Title: Proteome of sciatic nerve from 4-week-old male mice, 7 days after sham surgery (1 to 400 of 7211)

Juvenile male mice received a sham operation in which the sciatic nerve was exposed but left intact, and the nerve was collected one week later. These nerves are the reference for spared nerve injury in young males. The tissue contains axons, myelinating and non-myelinating Schwann cells, endoneurial and epineurial connective tissue, and blood vessels.

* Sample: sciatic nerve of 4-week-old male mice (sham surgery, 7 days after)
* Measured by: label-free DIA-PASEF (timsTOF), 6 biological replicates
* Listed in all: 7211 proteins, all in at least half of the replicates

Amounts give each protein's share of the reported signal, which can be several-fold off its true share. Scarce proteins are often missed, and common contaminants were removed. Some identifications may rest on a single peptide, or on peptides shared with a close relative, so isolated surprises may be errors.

rank	symbol	protein_name	amount (%)
1	Alb	Albumin	1.4
2	H4c1	Histone H4	1.1
3	Col1a1	Collagen alpha-1(I) chain	1
4	Acta1/Actb/Actc1/…	Actin, alpha skeletal muscle	0.94
5	Vim	Vimentin	0.92
6	Hbb-b1/Hbb-b2	Hemoglobin subunit beta-1	0.9
7	H2bc12/H2bc14/H2bc21/…	Histone H2B type 1-K	0.89
8	Mpz	Myelin protein P0	0.88
9	Col1a2	Collagen alpha-2(I) chain	0.85
10	Ina/Nefl/Nefm	Alpha-internexin	0.85
11	Actb/Actg1	Actin, cytoplasmic 1	0.71
12	Serpina1a/Serpina1b/Serpina1c/…	Alpha-1-antitrypsin 1-1	0.68
13	Nefl	Neurofilament light polypeptide	0.68
14	H1-2/H1-3	Histone H1.2	0.63
15	Tuba1a	Tubulin alpha-1A chain	0.6
16	Nefm	Neurofilament medium polypeptide	0.54
17	Ppia	Peptidyl-prolyl cis-trans isomerase A	0.51
18	Prx	Periaxin	0.5
19	Tubb3/Tubb4a/Tubb4b/…	Tubulin beta-3 chain	0.49
20	H3-3a/H3-5/H3c1/…	Histone H3.3	0.49
21	Anxa2	Annexin A2	0.49
22	Tf	Serotransferrin	0.49
23	Col3a1	Collagen alpha-1(III) chain	0.49
24	Mbp	Myelin basic protein	0.48
25	Tubb2a/Tubb2b/Tubb3/…	Tubulin beta-2A chain	0.48
26	Pmp2	Myelin P2 protein	0.47
27	Rps27a	Ubiquitin-ribosomal protein eS31 fusion protein	0.43
28	Dcn	Decorin	0.43
29	Eef1a1/Eef1a2	Elongation factor 1-alpha 1	0.41
30	Gfap/Vim	Glial fibrillary acidic protein	0.41
31	Tubb5	Tubulin beta-5 chain	0.4
32	Gapdh	Glyceraldehyde-3-phosphate dehydrogenase	0.39
33	Nefh	Neurofilament heavy polypeptide	0.38
34	Tubb1/Tubb2a/Tubb2b/…	Tubulin beta-1 chain	0.38
35	H1-4	Histone H1.4	0.36
36	Serpina3k	Serine protease inhibitor A3K	0.35
37	Hba	Hemoglobin subunit alpha	0.35
38	Lum	Lumican	0.34
39	Apoa1	Apolipoprotein A-I	0.34
40	Ywhaz	14-3-3 protein zeta/delta	0.34
41	Cd9	CD9 antigen	0.34
42	Serpina1b/Serpina1d/Serpina1e	Alpha-1-antitrypsin 1-2	0.34
43	Serpina3c/Serpina3f/Serpina3k/…	Serine protease inhibitor A3C	0.33
44	Hspa1a/Hspa1b/Hspa1l/…	Heat shock 70 kDa protein 1A	0.32
45	Slc25a31/Slc25a4/Slc25a5	ADP/ATP translocase 4	0.31
46	Tubb4a/Tubb4b	Tubulin beta-4A chain	0.31
47	Cfl1/Cfl2	Cofilin-1	0.29
48	Sfn/Ywhab/Ywhae/…	14-3-3 protein sigma	0.29
49	Fbn1	Fibrillin-1	0.29
50	Pkm	Pyruvate kinase PKM	0.29
51	Serpinh1	Serpin H1	0.29
52	Anxa5	Annexin A5	0.28
53	Col6a1	Collagen alpha-1(VI) chain	0.28
54	Lgals1	Galectin-1	0.28
55	Prph	Peripherin	0.28
56	Prdx1	Peroxiredoxin-1	0.28
57	Pvalb	Parvalbumin alpha	0.28
58	Aldoa	Fructose-bisphosphate aldolase A	0.28
59	Cnp	2',3'-cyclic-nucleotide 3'-phosphodiesterase	0.28
60	Hspa8	Heat shock cognate 71 kDa protein	0.27
61	H1-5	Histone H1.5	0.26
62	Ogn	Mimecan	0.26
63	Sncg	Gamma-synuclein	0.26
64	S100a6	Protein S100-A6	0.26
65	Uchl1	Ubiquitin carboxyl-terminal hydrolase isozyme L1	0.25
66	Tubb4b	Tubulin beta-4B chain	0.25
67	Serpina1e	Alpha-1-antitrypsin 1-5	0.25
68	Pklr/Pkm	Pyruvate kinase PKLR	0.24
69	Col6a2	Collagen alpha-2(VI) chain	0.23
70	Hsp90ab1	Heat shock protein HSP 90-beta	0.23
71	Fabp4/Pmp2	Fatty acid-binding protein, adipocyte	0.23
72	Ldhb	L-lactate dehydrogenase B chain	0.22
73	H2ac11/H2ac12/H2ac13/…	Histone H2A type 1-G	0.22
74	Ldha	L-lactate dehydrogenase A chain	0.22
75	Calm1/Calm2/Calm3/…	Calmodulin-1	0.22
76	Des/Krt7/Krt8/…	Desmin	0.22
77	Tppp3	Tubulin polymerization-promoting protein family member 3	0.22
78	Atp5f1a	ATP synthase F(1) complex subunit alpha, mitochondrial	0.21
79	Txn	Thioredoxin	0.21
80	Dpysl2	Dihydropyrimidinase-related protein 2	0.21
81	Trap1	Heat shock protein 75 kDa, mitochondrial	0.21
82	Eno1	Alpha-enolase	0.2
83	Hsp90aa1/Hsp90ab1	Heat shock protein HSP 90-alpha	0.2
84	Tuba4a	Tubulin alpha-4A chain	0.2
85	H1-1/H1-2/H1-3/…	Histone H1.1	0.2
86	Tkt	Transketolase	0.2
87	Epb41l2	Band 4.1-like protein 2	0.2
88	Ywhab/Ywhaq/Ywhaz	14-3-3 protein beta/alpha	0.19
89	Arhgdia	Rho GDP-dissociation inhibitor 1	0.19
90	Ahsg	Alpha-2-HS-glycoprotein	0.19
91	Fkbp1a	Peptidyl-prolyl cis-trans isomerase FKBP1A	0.18
92	Lamc1	Laminin subunit gamma-1	0.18
93	Gsn	Gelsolin	0.18
94	Cryab	Alpha-crystallin B chain	0.18
95	Postn	Periostin	0.18
96	Pebp1	Phosphatidylethanolamine-binding protein 1	0.18
97	Ywhag	14-3-3 protein gamma	0.18
98	Nid1	Nidogen-1	0.18
99	Serpina1d	Alpha-1-antitrypsin 1-4	0.18
100	Cyb5r3	NADH-cytochrome b5 reductase 3	0.17
101	Atp5f1b	ATP synthase F(1) complex catalytic subunit beta, mitochondrial	0.17
102	Gnai1/Gnai2/Gnai3/…	Guanine nucleotide-binding protein G(i) subunit alpha-1	0.17
103	Ca3	Carbonic anhydrase 3	0.17
104	Ywhae	14-3-3 protein epsilon	0.17
105	H1-0	Histone H1.0	0.16
106	Bgn	Biglycan	0.16
107	Lmna	Prelamin-A/C	0.16
108	H1-3	Histone H1.3	0.16
109	Mdh1	Malate dehydrogenase, cytoplasmic	0.16
110	Slc25a3	Solute carrier family 25 member 3	0.16
111	Tpi1	Triosephosphate isomerase	0.16
112	Hpx	Hemopexin	0.16
113	Ckb	Creatine kinase B-type	0.16
114	Cavin1	Caveolae-associated protein 1	0.16
115	Hspa2/Hspa8	Heat shock-related 70 kDa protein 2	0.15
116	Ckm	Creatine kinase M-type	0.15
117	Slc25a5	ADP/ATP translocase 2	0.15
118	Sod1	Superoxide dismutase [Cu-Zn]	0.15
119	Cav1/Cav3	Caveolin-1	0.15
120	Atp1b1	Sodium/potassium-transporting ATPase subunit beta-1	0.15
121	Ndrg1	Protein NDRG1	0.15
122	Atp1a1/Atp1a2/Atp1a3/…	Sodium/potassium-transporting ATPase subunit alpha-1	0.15
123	Pdia3	Protein disulfide-isomerase A3	0.14
124	Dpt	Dermatopontin	0.14
125	Slc25a4	ADP/ATP translocase 1	0.14
126	Nme1/Nme2	Nucleoside diphosphate kinase A	0.14
127	Map1b	Microtubule-associated protein 1B	0.14
128	Pgk1/Pgk2	Phosphoglycerate kinase 1	0.14
129	Gnb1/Gnb2	Guanine nucleotide-binding protein G(I)/G(S)/G(T) subunit beta-1	0.14
130	Hspa5	Endoplasmic reticulum chaperone BiP	0.13
131	Ttr	Transthyretin	0.13
132	Anxa6	Annexin A6	0.13
133	Pfn1	Profilin-1	0.13
134	Mdh2	Malate dehydrogenase, mitochondrial	0.13
135	Arf1/Arf2/Arf3	ADP-ribosylation factor 1	0.13
136	Rpl23a	Large ribosomal subunit protein uL23	0.13
137	Eef2/Eftud2	Elongation factor 2	0.13
138	Lama2	Laminin subunit alpha-2	0.13
139	Acsl1	Long-chain-fatty-acid--CoA ligase 1	0.13
140	Rab15	Ras-related protein Rab-15	0.13
141	Sncb/Sncg	Beta-synuclein	0.12
142	Hnrnpa2b1	Heterogeneous nuclear ribonucleoproteins A2/B1	0.12
143	Hsp90b1	Endoplasmin	0.12
144	Tpm1/Tpm2/Tpm3	Tropomyosin alpha-1 chain	0.12
145	Crmp1/Dpysl2	Dihydropyrimidinase-related protein 1	0.12
146	Dpysl3	Dihydropyrimidinase-related protein 3	0.12
147	Vat1l	Synaptic vesicle membrane protein VAT-1 homolog-like	0.12
148	Prdx2	Peroxiredoxin-2	0.12
149	Ctsd	Cathepsin D	0.12
150	Ezr/Msn/Rdx	Ezrin	0.12
151	Canx	Calnexin	0.12
152	Actc1/Actg2	Actin, alpha cardiac muscle 1	0.12
153	Myh11/Myh14/Myh9	Myosin-11	0.12
154	Rap1a/Rap1b	Ras-related protein Rap-1A	0.12
155	Col14a1	Collagen alpha-1(XIV) chain	0.12
156	Fgb	Fibrinogen beta chain	0.12
157	Gnai2	Guanine nucleotide-binding protein G(i) subunit alpha-2	0.12
158	Anxa1	Annexin A1	0.11
159	Hnrnpu	Heterogeneous nuclear ribonucleoprotein U	0.11
160	Rac1/Rac2/Rac3	Ras-related C3 botulinum toxin substrate 1	0.11
161	Mug1/Mug2	Murinoglobulin-1	0.11
162	Pgam1	Phosphoglycerate mutase 1	0.11
163	Vcp	Transitional endoplasmic reticulum ATPase	0.11
164	Akr1b1	Aldo-keto reductase family 1 member B1	0.11
165	Hmgb1	High mobility group protein B1	0.11
166	Rhoa/Rhoc	Transforming protein RhoA	0.11
167	Hint1	Adenosine 5'-monophosphoramidase HINT1	0.11
168	Col4a2	Collagen alpha-2(IV) chain	0.11
169	Sptan1	Spectrin alpha chain, non-erythrocytic 1	0.11
170	P4hb	Protein disulfide-isomerase	0.11
171	Hspg2	Basement membrane-specific heparan sulfate proteoglycan core protein	0.1
172	Cadm4	Cell adhesion molecule 4	0.1
173	Gnao1	Guanine nucleotide-binding protein G(o) subunit alpha	0.1
174	Tubb2b	Tubulin beta-2B chain	0.1
175	Fn1	Fibronectin	0.1
176	Lamb1	Laminin subunit beta-1	0.1
177	Sptbn1	Spectrin beta chain, non-erythrocytic 1	0.1
178	Rps3	Small ribosomal subunit protein uS3	0.1
179	Capg	Macrophage-capping protein	0.1
180	Atp12a/Atp1a1/Atp1a2/…	Potassium-transporting ATPase alpha chain 2	0.1
181	Ehd2	EH domain-containing protein 2	0.1
182	Ehd1/Ehd2	EH domain-containing protein 1	0.1
183	Myh1/Myh3/Myh4/…	Myosin-1	0.098
184	Rpl31	Large ribosomal subunit protein eL31	0.098
185	Fga	Fibrinogen alpha chain	0.097
186	Gdi1/Gdi2	Rab GDP dissociation inhibitor alpha	0.095
187	Gstm1/Gstm2/Gstm4/…	Glutathione S-transferase Mu 1	0.094
188	Calr	Calreticulin	0.094
189	Rpl18a	Large ribosomal subunit protein eL20	0.093
190	Cltc	Clathrin heavy chain 1	0.092
191	Tubb6	Tubulin beta-6 chain	0.092
192	Mag	Myelin-associated glycoprotein	0.091
193	Septin2	Septin-2	0.09
194	Capzb	F-actin-capping protein subunit beta	0.09
195	Thy1	Thy-1 membrane glycoprotein	0.089
196	Msn	Moesin	0.089
197	Rps3a	Small ribosomal subunit protein eS1	0.089
198	Myl6	Myosin light polypeptide 6	0.088
199	Dynll1	Dynein light chain 1, cytoplasmic	0.088
200	Myh10/Myh9	Myosin-10	0.087
201	Rpl13	Large ribosomal subunit protein eL13	0.087
202	Rps25	Small ribosomal subunit protein eS25	0.086
203	Flna/Flnb/Flnc	Filamin-A	0.086
204	Rplp2	Large ribosomal subunit protein P2	0.086
205	Cdc42	Cell division control protein 42 homolog	0.086
206	Ran	GTP-binding nuclear protein Ran	0.084
207	Myl11	Myosin regulatory light chain 11	0.084
208	Lama4	Laminin subunit alpha-4	0.084
209	Ddah1	N(G),N(G)-dimethylarginine dimethylaminohydrolase 1	0.084
210	Col4a3	Collagen alpha-3(IV) chain	0.083
211	Vat1	Synaptic vesicle membrane protein VAT-1 homolog	0.083
212	Prelp	Prolargin	0.082
213	Rpl27	Large ribosomal subunit protein eL27	0.08
214	Vdac2	Non-selective voltage-gated ion channel VDAC2	0.08
215	Actn1/Actn4	Alpha-actinin-1	0.08
216	Hnrnpa3	Heterogeneous nuclear ribonucleoprotein A3	0.079
217	Ahcy	Adenosylhomocysteinase	0.079
218	Rpl10a	Large ribosomal subunit protein uL1	0.079
219	Rab1A		0.078
220	Rps2	Small ribosomal subunit protein uS5	0.078
221	Fgg	Fibrinogen gamma chain	0.078
222	Ptma	Prothymosin alpha	0.078
223	Col15a1	Collagen alpha-1(XV) chain	0.078
224	Lamb2	Laminin subunit beta-2	0.078
225	Nid2	Nidogen-2	0.076
226	Aco2	Aconitate hydratase, mitochondrial	0.076
227	Tpt1	Translationally-controlled tumor protein	0.075
228	Cs	Citrate synthase, mitochondrial	0.075
229	Tgfbi	Transforming growth factor-beta-induced protein ig-h3	0.075
230	Aspn	Asporin	0.075
231	Apod	Apolipoprotein D	0.075
232	Rpl4	Large ribosomal subunit protein uL4	0.075
233	Pzp	Pregnancy zone protein	0.074
234	Map4	Microtubule-associated protein 4	0.074
235	Nme2	Nucleoside diphosphate kinase B	0.074
236	Reep5	Receptor expression-enhancing protein 5	0.074
237	Gpi	Glucose-6-phosphate isomerase	0.074
238	Pygb	Glycogen phosphorylase, brain form	0.073
239	Lgals3	Galectin-3	0.073
240	Anxa3	Annexin A3	0.073
241	Arpc1b	Actin-related protein 2/3 complex subunit 1B	0.073
242	Serpinb6	Serpin B6	0.072
243	Gnb2/Gnb4	Guanine nucleotide-binding protein G(I)/G(S)/G(T) subunit beta-2	0.072
244	Myh4	Myosin-4	0.072
245	Ftl1	Ferritin light chain 1	0.072
246	Rps9	Small ribosomal subunit protein uS4	0.071
247	Rab1b	Ras-related protein Rab-1B	0.071
248	Csrp1	Cysteine and glycine-rich protein 1	0.071
249	Map1lc3a/Map1lc3b	Microtubule-associated protein 1 light chain 3 alpha	0.071
250	Ppib	Peptidyl-prolyl cis-trans isomerase B	0.071
251	Dbi	Acyl-CoA-binding protein	0.07
252	Atp5mg	ATP synthase F(0) complex subunit g, mitochondrial	0.07
253	Vdac1	Non-selective voltage-gated ion channel VDAC1	0.07
254	S100b	Protein S100-B	0.07
255	Atp1a2/Atp1a3	Sodium/potassium-transporting ATPase subunit alpha-2	0.07
256	Rpl5	Large ribosomal subunit protein uL18	0.069
257	Rpl8	Large ribosomal subunit protein uL2	0.069
258	Park7	Parkinson disease protein 7 homolog	0.069
259	Myh9	Myosin-9	0.069
260	Myl12b/Myl9	Myosin regulatory light chain 12B	0.069
261	Rpl19	Large ribosomal subunit protein eL19	0.069
262	Grb14	Growth factor receptor-bound protein 14	0.068
263	Rps8	Small ribosomal subunit protein eS8	0.068
264	Glud1	Glutamate dehydrogenase 1, mitochondrial	0.068
265	Eno3	Beta-enolase	0.068
266	Rps11	Small ribosomal subunit protein uS17	0.068
267	Hspa1l/Hspa2/Hspa5/…	Heat shock 70 kDa protein 1-like	0.068
268	Ywhah	14-3-3 protein eta	0.067
269	Rpl23	Large ribosomal subunit protein uL14	0.067
270	Rpsa	Small ribosomal subunit protein uS2	0.067
271	Ywhaq	14-3-3 protein theta	0.067
272	Cfl2	Cofilin-2	0.067
273	S100a10	Protein S100-A10	0.067
274	Hspe1	10 kDa heat shock protein, mitochondrial	0.066
275	Ces1/Ces1c/Ces1d	Liver carboxylesterase 1	0.066
276	Plec	Plectin	0.066
277	Cyb5a	Cytochrome b5	0.066
278	Rps14	Small ribosomal subunit protein uS11	0.066
279	Gpd1	Glycerol-3-phosphate dehydrogenase [NAD(+)], cytoplasmic	0.066
280	Bcas1	Breast carcinoma-amplified sequence 1 homolog	0.065
281	Hspa12a	Heat shock 70 kDa protein 12A	0.065
282	Rpl7	Large ribosomal subunit protein uL30	0.065
283	Sbspon	Somatomedin-B and thrombospondin type-1 domain-containing protein	0.065
284	Epb41l3	Band 4.1-like protein 3	0.065
285	C3	Complement C3	0.065
286	Lcp1/Pls3	Plastin-2	0.065
287	Idh1	Isocitrate dehydrogenase [NADP] cytoplasmic	0.064
288	Pdia6	Protein disulfide-isomerase A6	0.064
289	Rps4x	Small ribosomal subunit protein eS4	0.064
290	Fscn1	Fascin	0.064
291	Rps13	Small ribosomal subunit protein uS15	0.064
292	Agpat4	1-acyl-sn-glycerol-3-phosphate acyltransferase delta	0.062
293	Prg2	Bone marrow proteoglycan	0.062
294	Rcn3	Reticulocalbin-3	0.062
295	Myl1	Myosin light chain 1/3, skeletal muscle isoform	0.062
296	Acly	ATP-citrate synthase	0.062
297	Hnrnpf/Hnrnph1/Hnrnph2	Heterogeneous nuclear ribonucleoprotein F	0.062
298	Taldo1	Transaldolase	0.062
299	Clic1	Chloride intracellular channel protein 1	0.062
300	Cap1	Adenylyl cyclase-associated protein 1	0.061
301	Pgd	6-phosphogluconate dehydrogenase, decarboxylating	0.061
302	Atp5f1d	ATP synthase F(1) complex subunit delta, mitochondrial	0.061
303	Vwa1	von Willebrand factor A domain-containing protein 1	0.061
304	Col5a1	Collagen alpha-1(V) chain	0.061
305	Lama1/Lama2	Laminin subunit alpha-1	0.061
306	Bcam	Basal cell adhesion molecule	0.061
307	Itga6	Integrin alpha-6	0.061
308	Apoe	Apolipoprotein E	0.061
309	Rtn4	Reticulon-4	0.06
310	Atp2a1/Atp2a2	Sarcoplasmic/endoplasmic reticulum calcium ATPase 1	0.06
311	Ube2n	Ubiquitin-conjugating enzyme E2 N	0.06
312	Itgb4	Integrin beta-4	0.06
313	Prdx6	Peroxiredoxin-6	0.059
314	Hspd1	60 kDa heat shock protein, mitochondrial	0.059
315	Fhl1	Four and a half LIM domains protein 1	0.059
316	Camk2a/Camk2b/Camk2d/…	Calcium/calmodulin-dependent protein kinase type II subunit alpha	0.059
317	Uggt1	UDP-glucose:glycoprotein glucosyltransferase 1	0.059
318	Flnb	Filamin-B	0.058
319	Myadm	Myeloid-associated differentiation marker	0.058
320	Uqcrc2	Cytochrome b-c1 complex subunit 2, mitochondrial	0.058
321	Rpl22	Large ribosomal subunit protein eL22	0.058
322	Rps18	Small ribosomal subunit protein uS13	0.058
323	Akr1a1	Aldo-keto reductase family 1 member A1	0.057
324	Tmed10	Transmembrane emp24 domain-containing protein 10	0.057
325	Rpl14	Large ribosomal subunit protein eL14	0.057
326	Rplp0	Large ribosomal subunit protein uL10	0.057
327	Rab11a/Rab11b	Ras-related protein Rab-11A	0.057
328	Gmfb/Gmfg	Glia maturation factor beta	0.056
329	Hspb1	Heat shock protein beta-1	0.056
330	Dag1	Dystroglycan 1	0.056
331	Rps23	Small ribosomal subunit protein uS12	0.056
332	Acat1	Acetyl-CoA acetyltransferase, mitochondrial	0.056
333	Rab7a	Ras-related protein Rab-7a	0.056
334	Rps6	Small ribosomal subunit protein eS6	0.056
335	Rpl35	Large ribosomal subunit protein uL29	0.055
336	Kng1	Kininogen-1	0.055
337	Septin11	Septin-11	0.054
338	Eef1d	Elongation factor 1-delta	0.054
339	Fasn	Fatty acid synthase	0.054
340	Vwa5a	von Willebrand factor A domain-containing protein 5A	0.054
341	Macroh2a1/Macroh2a2	Core histone macro-H2A.1	0.054
342	Rab2a	Ras-related protein Rab-2A	0.054
343	Eef1g	Elongation factor 1-gamma	0.054
344	Marcks	Myristoylated alanine-rich C-kinase substrate	0.054
345	Got2	Aspartate aminotransferase, mitochondrial	0.053
346	Npm1	Nucleophosmin	0.053
347	Plp1	Myelin proteolipid protein	0.053
348	Lxn	Latexin	0.053
349	Actn4	Alpha-actinin-4	0.053
350	Mtco2	Cytochrome c oxidase subunit 2	0.053
351	Sri	Sorcin	0.053
352	Hnrnpk	Heterogeneous nuclear ribonucleoprotein K	0.053
353	Rps20	Small ribosomal subunit protein uS10	0.052
354	Slc25a1	Tricarboxylate transport protein, mitochondrial	0.052
355	Arl8a/Arl8b	ADP-ribosylation factor-like protein 8A	0.052
356	Gjc3	Gap junction gamma-3 protein	0.052
357	Gna11/Gna14/Gnaq	Guanine nucleotide-binding protein subunit alpha-11	0.052
358	Wdr1	WD repeat-containing protein 1	0.052
359	Rack1	Small ribosomal subunit protein RACK1	0.052
360	Bsg	Basigin	0.052
361	Rpl26	Large ribosomal subunit protein uL24	0.052
362	Tbcb	Tubulin-folding cofactor B	0.052
363	Pfn2	Profilin-2	0.051
364	Rap1gds1	Rap1 GTPase-GDP dissociation stimulator 1	0.051
365	Aldh2	Aldehyde dehydrogenase, mitochondrial	0.051
366	Hnrnpa1	Heterogeneous nuclear ribonucleoprotein A1	0.051
367	Ces1c	Carboxylesterase 1C	0.051
368	Fabp5	Fatty acid-binding protein 5	0.051
369	Ighg2b	Immunoglobulin heavy constant gamma 2B	0.05
370	Gstp1/Gstp2	Glutathione S-transferase P 1	0.05
371	Fth1	Ferritin heavy chain	0.05
372	Cndp2	Cytosolic non-specific dipeptidase	0.05
373	Acaa2	3-ketoacyl-CoA thiolase, mitochondrial	0.05
374	Cycs	Cytochrome c, somatic	0.049
375	Atp5pb	ATP synthase peripheral stalk subunit b, mitochondrial	0.049
376	Pafah1b2	Platelet-activating factor acetylhydrolase IB subunit alpha2	0.049
377	Cadm3	Cell adhesion molecule 3	0.049
378	Septin7	Septin-7	0.049
379	Entpd2	Ectonucleoside triphosphate diphosphohydrolase 2	0.049
380	Glo1	Lactoylglutathione lyase	0.049
381	Arf4	ADP-ribosylation factor 4	0.049
382	Glod4	Glyoxalase domain-containing protein 4	0.049
383	Eif4a1/Eif4a2	Eukaryotic initiation factor 4A-I	0.048
384	Cotl1	Coactosin-like protein	0.048
385	Endod1	Endonuclease domain-containing 1 protein	0.048
386	Aldh1a1/Aldh1a7	Aldehyde dehydrogenase 1A1	0.048
387	Cox4i1	Cytochrome c oxidase subunit 4 isoform 1, mitochondrial	0.048
388	Pdhb	Pyruvate dehydrogenase E1 component subunit beta, mitochondrial	0.047
389	Atp1a3	Sodium/potassium-transporting ATPase subunit alpha-3	0.047
390	Eppk1/Plec	Epiplakin	0.047
391	Rpl15	Large ribosomal subunit protein eL15	0.047
392	H2az1/H2az2	Histone H2A.Z	0.047
393	Map1a/Map1b	Microtubule-associated protein 1A	0.046
394	Mapk3	Mitogen-activated protein kinase 3	0.046
395	St13	Hsc70-interacting protein	0.046
396	Sh3bgrl3	SH3 domain-binding glutamic acid-rich-like protein 3	0.046
397	Fam234a	Protein FAM234A	0.046
398	Uba1	Ubiquitin-like modifier-activating enzyme 1	0.046
399	Uqcrc1	Cytochrome b-c1 complex subunit 1, mitochondrial	0.045
400	Slc16a1	Monocarboxylate transporter 1	0.045

Collagens (Col1a1, Col1a2, Col3a1), fibrillin-1 and the collagen chaperone Serpinh1 rank high, reflecting the connective sheaths of young nerve. Myelin protein P0, periaxin and neurofilaments mark the Schwann cells and axons, while albumin, hemoglobin and serpins come from blood.